## Pseudomonas aeruginosa msrB (Peptide methionine sulfoxide reductase MsrB) [Q9I016]

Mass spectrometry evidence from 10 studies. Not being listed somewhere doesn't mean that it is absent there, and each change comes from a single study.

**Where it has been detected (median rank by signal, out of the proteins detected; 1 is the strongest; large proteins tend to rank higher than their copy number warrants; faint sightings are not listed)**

• cultured cells	no. 1500 of 3400 (8 studies, middle half 1400 to 1800)

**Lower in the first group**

• Pseudomonas aeruginosa clinical isolate LESB58 grown in cation-adjusted Mueller-Hinton broth; carbenicillin (4 h) vs untreated 4 h control: 1.8× (n=4)
• Pseudomonas aeruginosa UCBPP-PA14 cells in MOPS minimal medium; nutrient-replete growth vs 48 h nitrogen starvation: 1.6× (n=4)
• Pseudomonas aeruginosa PA14 liquid cultures; 10 h vs 1 h of growth: 1.6× (n=4)

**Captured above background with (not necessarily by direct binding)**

• pull-downs from Pseudomonas aeruginosa PAO1 lysate with immobilized DXPS-ABP 1 adducts; DXPS-ABP 1 adduct pull-down vs biotin control: 2× (n=3, technical repeats)